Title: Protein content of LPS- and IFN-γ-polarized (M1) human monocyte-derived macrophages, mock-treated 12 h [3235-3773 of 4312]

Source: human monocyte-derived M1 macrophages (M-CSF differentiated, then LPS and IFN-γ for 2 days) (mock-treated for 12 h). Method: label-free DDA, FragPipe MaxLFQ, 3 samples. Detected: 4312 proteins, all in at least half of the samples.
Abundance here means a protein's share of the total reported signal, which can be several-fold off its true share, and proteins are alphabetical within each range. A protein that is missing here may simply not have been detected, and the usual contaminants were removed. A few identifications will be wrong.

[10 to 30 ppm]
AAAS
AAK1
AARS2
AATF
ABCA1
ABCB10
ABCF2
ABCF3
ABHD11
ABHD17B
ABRAXAS2
ACE
ACOT4
ACSS2
ADAM9
ADAP1
ADD1
AGO2
ALDH7A1
ALG3
ALG9
AMFR
ANAPC7
AP1G2
AP5B1
AP5Z1
APBB1IP
APOBEC3G
APOL1
APOL6
ARFGAP1
ARFRP1
ARHGAP18
ARHGEF18
ARID1A
ARID3A
ARIH1
ARL11
ARL2
ARL6IP6
ARMC8
ARPC1A
ARPIN
ARRDC1
ASL
ATG9A
ATL1
ATP11B
ATP11C
B3GLCT
B3GNT2
BABAM2
BAG1
BCL2L1
BECN1
BLOC1S4
BMS1
BNIP2
BORCS6
BORCS7
BRD4
BSCL2
BUD31
C1S
C2CD2L
C2CD5
C8orf82
CAMK1D
CANT1
CASP7
CASP8
CBL
CCDC12
CCDC124
CCDC6
CCNK
CDA
CDC40
CDC42BPB
CDC73
CDK5
CDKN2AIP
CHCHD2
CHD2
CHMP7
CLDND1
CMC2
COG2
COG5
COG7
COPG2
COPS7A
COPS8
COX11
COX15
CPSF3
CPSF4
CRK
CSNK1G1
CST3
CTBP2
CTR9
CXCL16
CYP51A1
DAXX
DBR1
DCAF7
DCAF8
DCAKD
DCP1A
DCTN5
DCTN6
DCUN1D1
DDAH2
DDX47
DDX54
DDX60
DENND10
DENND4B
DGUOK
DHX30
DIPK2A
DIS3
DLG1
DLGAP4
DMAC2L
DMXL1
DOCK5
DOK1
DOP1B
DPY19L1
DRAP1
DRG2
DYNLL2
ECSIT
EDC3
EDEM3
EEFSEC
EFR3A
EI24
EIF2B2
EIF2B4
EIF2B5
ELOVL1
ELOVL5
EMILIN2
EML3
ENOSF1
EVL
EXD2
EXOC2
EXOC5
EXOC8
EXOSC1
EXOSC6
FAM136A
FAM177A1
FAM50A
FAM8A1
FARS2
FARSA
FARSB
FBXL20
FGFR1OP2
FOXK1
FYTTD1
GADD45GIP1
GATAD2A
GATB
GATC
GATD1
GCC2
GCLM
GDAP1
GDAP2
GFUS
GGA1
GIMAP2
GIT1
GLIPR1
GNL2
GOLGA3
GOLGA7
GOLIM4
GOLM1
GPAT4
GPATCH8
GPR137B
GPR89A
GRIPAP1
GSK3B
GTF2B
GTPBP1
GXYLT1
HAAO
HARS2
HECTD3
HEXIM1
HMGB3
HPS6
HSD17B7
HSD3B7
IAH1
IFIT5
IL2RA
IPO9
IRF2BPL
IRGQ
ITGA3
IWS1
KCMF1
KDM1A
KIAA0513
L2HGDH
LARP7
LCLAT1
LDAH
LEO1
LGALSL
LHPP
LIG3
LIMD1
LLPH
LPIN1
LRMDA
LRP10
LSM4
LYAR
LZIC
MAN1A2
MAOA
MAP2K4
MARK3
MAX
MBNL1
MCAM
ME1
MECR
MEFV
METAP2
MICU2
MIER1
MITF
MLKL
MORC3
MRPL15
MRPL16
MRPL18
MRPL2
MRPL20
MRPL21
MRPL28
MRPL40
MRPL47
MRPL58
MRPL9
MRPS10
MRPS15
MRPS33
MRTO4
MTFP1
MTFR1L
MTHFD1L
MTHFS
MTMR14
MTPAP
MTRES1
MUL1
MYCBP
MYO1D
NAA15
NARS2
NCOA5
NDUFAF4
NEK7
NEMF
NEU1
NIFK
NIPBL
NKAP
NLRX1
NOL10
NOL11
NOL9
NQO1
NRBF2
NRDC
NRP1
NSA2
NT5C3A
NT5DC1
NTAN1
NUB1
NUBP1
NUDCD2
NUP35
NUP43
NUP85
NXF1
OARD1
OSBP
OSBPL11
OSBPL9
OTULINL
OVCA2
PAK1
PAPSS2
PARP1
PARP12
PATL1
PBRM1
PBXIP1
PCBD2
PCM1
PCNP
PDCD11
PELP1
PFKM
PHACTR4
PHGDH
PIK3R1
PIK3R4
PIP5K1A
PIP5K1C
PLAA
PLEKHA2
PMVK
PNPO
POFUT2
POP1
PPHLN1
PPID
PPM1F
PPOX
PPP1R10
PPP1R21
PPP2CB
PPP3CC
PPP4R2
PRKAB1
PRKAG1
PRPF38B
PSD3
PTAFR
PTDSS2
PTGDS
PTGR3
PTPMT1
PTPN11
PTPN9
PTPRA
PUM1
PUM3
PUS1
QRSL1
RAB38
RABEP2
RABGEF1
RABGGTB
RABL6
RAF1
RAP1GAP2
RAP1GDS1
RARS2
RASA3
RASAL3
RAVER1
RBBP9
RBM27
RBM28
RBM42
RBM5
RBM6
RCC1
RCOR1
REL
RELB
RIN3
RIOX1
RIT1
RMND1
RNF121
RNF170
RNF40
RNMT
RPIA
RPP30
RPS28
RRAGD
RRP8
RTCA
RTN2
RTN4IP1
RUSF1
SAP30BP
SCAF11
SCO2
SCRN1
SCYL2
SDC4
SDHAF2
SEC22A
SEC24A
SEC24B
SEPHS1
SFT2D3
SGTA
SHKBP1
SIPA1
SIRT2
SKIC2
SLAMF1
SLC1A5
SLC25A10
SLC25A32
SLC25A46
SLC2A9
SLC30A9
SLC38A10
SLC38A9
SLC44A2
SLC49A4
SLC5A3
SLC66A2
SLC66A3
SMAP1
SMARCA2
SMARCB1
SMARCC1
SMCR8
SMIM20
SMNDC1
SMPD1
SMPD2
SMPD4
SNIP1
SNX11
SPART
SPATA13
SPATA20
SPECC1
SPG11
SPINT1
SRM
ST14
STAT4
STAT5B
STK3
STRBP
STUB1
SUN1
SUPV3L1
TAB1
TANK
TAOK2
TARS2
TBC1D10B
TBC1D23
TBC1D2B
TBC1D5
TBL3
TCEA1
TCEAL3
TERF2IP
TEX10
TGFBI
THOC3
THOC5
THOC6
THOC7
THOP1
TIMM21
TIMM23
TIMM8A
TIMM8B
TIMM9
TJP2
TMEM259
TMEM65
TMEM68
TMEM87A
TMT1B
TNFAIP3
TNKS1BP1
TP53I11
TP53RK
TPM1
TRAPPC10
TRAPPC11
TRAPPC13
TRAPPC6B
TRIM22
TRIM33
TRIM56
TRIO
TRIOBP
TRMT112
TRMT1L
TSPAN31
TSPAN4
TXLNA
UBA5
UBA7
UBE2L6
UBXN7
UMPS
UQCC1
USE1
USP10
USP30
USP33
USP4
USP47
USP8
UTP15
VIPAS39
VNN1
VPS13A
VPS36
VPS50
WDR12
WDR3
WDR36
WDR44
WDR55
WDR77
WTAP
XIRP1
XPO7
XRCC4
XRN1
YY1
ZBED1
ZC3H11A
ZC3H13
ZC3H15
ZDHHC5
ZFYVE26
ZRANB2